Title: Mcm7 (DNA replication licensing factor Mcm7), Drosophila melanogaster

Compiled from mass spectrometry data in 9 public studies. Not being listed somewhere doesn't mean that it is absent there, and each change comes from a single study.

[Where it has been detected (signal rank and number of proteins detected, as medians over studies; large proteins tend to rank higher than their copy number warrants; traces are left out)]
preblastoderm embryo extract — rank 170 of 2500 (1 study)
S2R+ cells — rank 610 of 4200 (1 study)
embryo — rank 610 of 1600 (1 study)
S2 cells — rank 700 of 1400 (1 study)
S2 cells (Drosophila melanogaster with Cricket paralysis virus) — rank 710 of 1400 (1 study)
prepupa — rank 3800 of 6900 (1 study)
larva — rank 3500 of 5100 (2 studies)

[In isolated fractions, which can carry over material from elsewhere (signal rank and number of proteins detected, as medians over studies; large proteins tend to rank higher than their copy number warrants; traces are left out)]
embryo, nucleus — rank 760 of 3600 (1 study)
L2-4 cells, cytoplasm — rank 910 of 3300 (1 study)
L2-4 cells, soluble nuclear extract — rank 1000 of 3800 (1 study)

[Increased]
P. entomophila infection (16 h) vs uninfected — dissected guts of adult male Drosophila melanogaster — 2-fold (n=5)
P. entomophila infection (16 h) vs uninfected — dissected guts of adult female Drosophila melanogaster — 1.9-fold (n=5)